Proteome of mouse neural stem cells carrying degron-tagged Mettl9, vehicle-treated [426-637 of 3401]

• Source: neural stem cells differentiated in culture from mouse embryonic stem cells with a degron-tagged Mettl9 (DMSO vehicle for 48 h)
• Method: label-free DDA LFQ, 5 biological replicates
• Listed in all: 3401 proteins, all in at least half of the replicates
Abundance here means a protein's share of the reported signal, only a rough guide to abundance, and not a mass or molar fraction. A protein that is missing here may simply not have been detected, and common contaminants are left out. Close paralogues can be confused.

426. Glrx3	0.04%
427. Atp5f1d	0.04%
428. Dut	0.039%
429. Crabp1	0.039%
430. Pafah1b1	0.039%
431. Mapre1	0.039%
432. Actn4	0.039%
433. Acat2	0.039%
434. Blmh	0.039%
435. Rtn4	0.039%
436. Psma1	0.039%
437. Eif4e	0.038%
438. Rad23b	0.038%
439. Psmd3	0.038%
440. Eif4b	0.038%
441. Mcm6	0.038%
442. Igf2r	0.038%
443. Capzb	0.038%
444. Tecr	0.038%
445. Eif4a3	0.038%
446. Ola1	0.038%
447. Ptrh2	0.037%
448. Rrm1	0.037%
449. Ganab	0.037%
450. Snrpd3	0.037%
451. Mcm7	0.037%
452. Dpp3	0.037%
453. Rpn1	0.037%
454. Rpn2	0.037%
455. Eif3i	0.037%
456. Atox1	0.037%
457. Tnpo1	0.037%
458. Uqcrc1	0.037%
459. Pdap1	0.036%
460. Dpy30	0.036%
461. Rab6a/Rab6b	0.036%
462. Ogfr	0.036%
463. Rab11b/Rab11a	0.036%
464. Wdhd1	0.036%
465. Eif3d	0.036%
466. Dbn1	0.036%
467. Anp32e	0.036%
468. Vars1	0.036%
469. Chd4	0.036%
470. Snrnp70	0.036%
471. Psmc4	0.036%
472. Mcm3	0.035%
473. Sae1	0.035%
474. Eif2s1	0.035%
475. Psmc1	0.035%
476. Tufm	0.035%
477. Ldhb	0.035%
478. Gart	0.035%
479. Adnp	0.035%
480. Sptbn1	0.035%
481. Dars1	0.035%
482. Adh5	0.035%
483. Uqcrc2	0.035%
484. Snrpc	0.034%
485. Eif6	0.034%
486. Sdha	0.034%
487. Tubb6	0.034%
488. Rab10	0.034%
489. Cs	0.034%
490. Uchl1	0.034%
491. Rpl38	0.034%
492. Ube2i	0.034%
493. Basp1	0.034%
494. Afg2a/Katnal2	0.034%
495. Nmral1	0.034%
496. Atp5pf	0.034%
497. Cox5a	0.033%
498. Psmc2	0.033%
499. Eif1ax/Eif1a	0.033%
500. Atp5po	0.033%
501. Eftud2	0.033%
502. Luc7l2	0.033%
503. Ctnna1	0.033%
504. Hsd17b4	0.033%
505. Prpf8	0.033%
506. Exoc8	0.033%
507. Cdk4	0.033%
508. Snrpa	0.032%
509. Npepps	0.032%
510. Top1	0.032%
511. Tbca	0.032%
512. Ywhah	0.032%
513. Sumo1	0.032%
514. RTRAF	0.032%
515. Psmc3	0.032%
516. Ndufa4	0.032%
517. Xpo1	0.032%
518. Septin2	0.032%
519. Eif3c	0.032%
520. Raver1	0.032%
521. Glod4	0.032%
522. Skp1	0.032%
523. Eif3h	0.032%
524. Smarca5	0.031%
525. Aco2	0.031%
526. Btf3l4	0.031%
527. Cndp2	0.031%
528. Hmgb3	0.031%
529. Arcn1	0.031%
530. Pnp	0.031%
531. Cyb5r3	0.031%
532. Cox4i1	0.031%
533. Ube2d3/Ube2d2b/Ube2d2	0.031%
534. Actr1a	0.031%
535. Igf2bp3	0.03%
536. Eif2s2	0.03%
537. Lap3	0.03%
538. Atp5me	0.03%
539. Psmd1	0.03%
540. Pafah1b2	0.03%
541. Cbx1	0.03%
542. Ilf3	0.03%
543. Bcl2l13	0.03%
544. Dek	0.029%
545. Nolc1	0.029%
546. Trmt112	0.029%
547. Fh	0.029%
548. Elob	0.029%
549. Myl12b/Myl9	0.029%
550. Rbm8a	0.029%
551. Uba2	0.029%
552. Bub3	0.029%
553. Smarcc1	0.029%
554. Nutf2	0.029%
555. Dpysl3	0.029%
556. Ddb1	0.029%
557. Txndc17	0.029%
558. Srsf6	0.029%
559. Dnajb11	0.029%
560. Fxr1	0.029%
561. Psmd12	0.029%
562. Smap	0.029%
563. Tfg	0.028%
564. Macroh2a1	0.028%
565. Ewsr1	0.028%
566. Cand1	0.028%
567. Psmd11	0.028%
568. Akr1b1	0.028%
569. Ahsa1	0.028%
570. Magoh/Magohb	0.028%
571. Gtf2i	0.028%
572. Mocs3	0.028%
573. Shmt2	0.028%
574. Ctbp2	0.028%
575. Arf4	0.028%
576. Eif3j2/Eif3j1	0.028%
577. Prkcsh	0.028%
578. Dnajc7	0.028%
579. Septin7	0.027%
580. Gldc	0.027%
581. Idh2	0.027%
582. Nedd4	0.027%
583. Kif5b	0.027%
584. Mtrex	0.027%
585. Oga	0.027%
586. Sugt1	0.027%
587. Mcm4	0.027%
588. Ranbp3	0.027%
589. Rap1a	0.027%
590. Cdc37	0.027%
591. Nova2	0.027%
592. Bclaf1	0.027%
593. Copg1	0.027%
594. Rars1	0.027%
595. Tra2b	0.026%
596. Gar1	0.026%
597. Gsta4	0.026%
598. Rrp36	0.026%
599. Gars1	0.026%
600. Nsdhl	0.026%
601. Cnn3	0.026%
602. Psmd7	0.026%
603. Crabp2	0.026%
604. Eif4g1	0.026%
605. Sarnp	0.026%
606. Dnaja2	0.026%
607. Srrm2	0.026%
608. Mvd	0.026%
609. Ddx1	0.026%
610. Dcakd	0.026%
611. Crnkl1	0.026%
612. Manf	0.026%
613. Hnrnpdl	0.026%
614. Ppib	0.026%
615. Map1b	0.026%
616. Prps1	0.025%
617. Mapk1	0.025%
618. Ddx6	0.025%
619. Strap	0.025%
620. Sf1	0.025%
621. Hnrnpul2	0.025%
622. Park7	0.025%
623. Ak2	0.025%
624. Snrnp200	0.025%
625. Aimp2	0.025%
626. Vdac3	0.025%
627. Naa15	0.025%
628. Psmd8	0.025%
629. Aars1	0.025%
630. Crmp1	0.025%
631. Smc2	0.025%
632. Lsm6	0.025%
633. Ubqln2	0.025%
634. Hnrnpr	0.025%
635. Psmd13	0.025%
636. Ddx17	0.025%
637. Psmb2	0.025%